== 12-Hydroxyjasmonic acid ==

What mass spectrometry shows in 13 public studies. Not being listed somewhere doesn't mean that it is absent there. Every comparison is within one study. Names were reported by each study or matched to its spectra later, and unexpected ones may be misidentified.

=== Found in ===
flower (Lavandula angustifolia); 2 studies
leaf (Ocimum basilicum); 2 studies
honey (Apis mellifera); 1 study
leaf (Beta vulgaris); 1 study
stem (Beta vulgaris); 1 study
tea leaf (Camellia sinensis); 1 study
oolong tea (Camellia sinensis); 1 study
seed (Glycine max); 1 study
tofu (Glycine max); 1 study
plant tissue (Glycine max); 1 study
seed (Linum usitatissimum); 1 study
leaf (Mentha piperita); 1 study
leaf (Origanum vulgare); 1 study
dried herb (Origanum vulgare); 1 study
fruit (Passiflora edulis); 1 study
seed (Phaseolus lunatus); 1 study
herb (Salvia officinalis); 1 study
herb (Salvia rosmarinus); 1 study
fruit (Solanum lycopersicum); 1 study
herb (Thymus vulgaris); 1 study
seed (Vigna angularis); 1 study
cowpea seeds (Vigna unguiculata); 1 study
herb salt (food metagenome); 1 study
fermented tea (food metagenome); 1 study
prepared food (food metagenome); 1 study
tofu (food metagenome); 1 study